Title: TUBA1A – Tubulin alpha-1A chain, Gallus gallus [P02552]

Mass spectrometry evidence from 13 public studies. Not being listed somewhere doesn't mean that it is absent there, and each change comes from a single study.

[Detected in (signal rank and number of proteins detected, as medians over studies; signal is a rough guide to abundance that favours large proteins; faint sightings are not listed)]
  DF-1 cells — #4 of 2800 (1 study)
  DF-1 cells (Gallus gallus with Infectious bursal disease virus) — #5 of 2900 (1 study)
  midbrain — #10 of 5800 (1 study)
  bursa of Fabricius (Gallus gallus with Reticuloendotheliosis virus) — #27 of 5600 (1 study)
  skeletal muscle — #13 of 1000 (1 study)
  liver — #46 of 1200 (1 study)
  breast muscle — #110 of 1300 (1 study)
  egg vitelline membrane — #41 of 120 (1 study)
  blood plasma — #140 of 660 (1 study)
  embryonic fibroblasts — #260 of 2300 (1 study)
  DT40 cells — #600 of 4100 (1 study)
  egg tooth — #480 of 1400 (1 study)
  upper beak epithelium — #530 of 1500 (1 study)
  brain — #1100 of 6300 (1 study)

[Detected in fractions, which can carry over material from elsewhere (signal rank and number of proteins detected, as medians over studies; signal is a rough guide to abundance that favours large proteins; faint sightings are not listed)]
  DT40 cells, chromatin — #30 of 4200 (1 study)
  pectoralis major muscle, sarcoplasmic reticulum — #40 of 1700 (1 study)

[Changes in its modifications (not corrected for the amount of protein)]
  S439 phosphorylation (A0A1D5NW27): chicken embryos (blastoderm) | cold storage at 16 °C for 1 day vs fresh | 1.6-fold higher (n=3)
  S439 phosphorylation (A0A1D5NW27): chicken embryos (blastoderm) | diapause (cold storage at 16 °C for about a week) vs fresh | 1.7-fold higher (n=3)